**EMI1 Early meiotic induction protein 1 in Saccharomyces cerevisiae**

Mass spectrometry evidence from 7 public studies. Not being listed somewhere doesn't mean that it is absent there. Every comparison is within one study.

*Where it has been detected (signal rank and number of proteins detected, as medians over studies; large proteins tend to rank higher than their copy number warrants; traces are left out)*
cultured cells [#2000 of 3900 (5 studies, 1800 to 2700)]

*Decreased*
2 h glycerol at 37°C vs glucose, wild type [Saccharomyces cerevisiae BY4741 cells]: 2-fold (n=4)
37 °C vs 23 °C in wild type [mitochondria isolated from Saccharomyces cerevisiae YPH499 cells]: 1.9-fold (n=4)

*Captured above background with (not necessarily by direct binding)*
intermembrane space APEX vs no APEX, wild type [streptavidin pull-downs of biotinylated proteins from isolated mitochondria of Saccharomyces cerevisiae]: quantified only in WT IMS-APEX (n=4)